## NEIL1 Endonuclease 8-like 1 in Homo sapiens

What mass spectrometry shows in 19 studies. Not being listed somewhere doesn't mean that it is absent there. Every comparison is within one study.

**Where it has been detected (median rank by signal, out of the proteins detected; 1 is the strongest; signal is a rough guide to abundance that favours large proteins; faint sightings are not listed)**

- meninges — #930 of 3100 (1 study)
- iPSC-derived dopaminergic neurons — #3000 of 8800 (1 study)
- Burkitt lymphoma tumor — #2800 of 4900 (1 study)
- pelvis bone marrow — #3800 of 5500 (1 study)
- OCI-Ly1 cells — #5000 of 7900 (1 study)
- LS180 cells — #6500 of 11000 (1 study)

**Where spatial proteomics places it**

- nucleus — NCI-H1568 cells, NCI-H1975 cells, NCI-H2009 cells

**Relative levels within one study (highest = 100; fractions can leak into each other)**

- T47D cells 100, HCC1419 cells 95, BT-20 cells 71, SUM149PT cells 59, down to MCF7 cells 28
- HCC1599 cells 100, MDA-MB-453 cells 87, SUM185PE cells 85, HCC2157 cells 62, down to BT-549 cells 18
- MHH-CALL-2 cells 100, KOPN-8 cells 93, 380 cells 92, NALM-16 cells 57, down to COG-LL-394h cells 5

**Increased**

- EZH2 inhibitor vs DMSO, in human OCI-Ly8 diffuse large B cell lymphoma cells: 1.8-fold (n=4)
- DOT1L inhibitor plus EZH2 inhibitor vs DMSO, in human OCI-Ly8 diffuse large B cell lymphoma cells: 2-fold (n=4)

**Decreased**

- EBV infection (2 days) vs uninfected, in primary B cells isolated from human peripheral blood and cultured: 1.8-fold (n=3)
- EBV infection (4 days) vs uninfected, in primary B cells isolated from human peripheral blood and cultured: 5.3-fold (n=3)
- EBV infection (7 days) vs uninfected, in primary B cells isolated from human peripheral blood and cultured: 6.5-fold (n=3)
- EBV infection (14 days) vs uninfected, in primary B cells isolated from human peripheral blood and cultured: 8.2-fold (n=3)
- EBV infection (28 days) vs uninfected, in primary B cells isolated from human peripheral blood and cultured: 11-fold (n=3)
- Plasmax vs EMEM culture medium, in human CRL-1620 brain cancer cells: 1.8-fold (n=3)
- CB039 (24 h) vs DMSO, in human HCT-116 colon cancer cells: 1.6-fold (n=4)
- squamous cell carcinoma vs adenocarcinoma, in early-stage non-small cell lung cancer tumours: 1.4-fold (n=32)
- large cell neuroendocrine carcinoma vs adenocarcinoma, in early-stage non-small cell lung cancer tumours: 1.5-fold (n=10)
- Plasmax vs DMEM culture medium, in human MDA-MB-231BR breast cancer cells: quantified only in DMEM (n=3)
- EZH2 inhibitor vs DMSO, in human OCI-Ly18 diffuse large B cell lymphoma cells: 1.5-fold (n=4)
- acidic pH 6.4 vs pH 7.4, both in hypoxia, in human SW1222 colorectal cancer cells: 2-fold (n=3)

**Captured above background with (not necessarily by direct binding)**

- modified AMANZI A RNA pull-down vs sense control RNA pull-down, in RNA pull-downs from nuclear extract of human cultured cells: quantified only in AMANZI A modified (n=3)
- unmodified AMANZI A RNA pull-down vs sense control RNA pull-down, in RNA pull-downs from nuclear extract of human cultured cells: quantified only in AMANZI A unmodified (n=3)
- AMANZI G RNA pull-down vs sense control RNA pull-down, in RNA pull-downs from nuclear extract of human cultured cells: quantified only in AMANZI G (n=3)
- double-stranded DNA oligomer 033 pull-down vs beads only, in lysates of interferon-treated, differentiated HBV-replicating HepG2H1.3 cells, pulled down with streptavidin beads: quantified only in dsDNA 033 (n=4)

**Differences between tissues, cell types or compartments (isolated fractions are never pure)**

- FOXJ1-positive vs FOXJ1-negative epithelium, in laser-microdissected epithelial cells from human fallopian tube lesions and high-grade serous carcinoma: 1.6-fold higher (n=25)